## aspartate transaminase (MGAL_10B042773), Mytilus galloprovincialis

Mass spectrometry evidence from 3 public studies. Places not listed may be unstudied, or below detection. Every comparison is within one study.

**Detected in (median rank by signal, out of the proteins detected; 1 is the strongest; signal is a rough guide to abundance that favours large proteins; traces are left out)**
• gill | #170 of 3600 (1 study)
• hemocytes | #98 of 1100 (1 study)
• oocytes | #1200 of 2700 (1 study)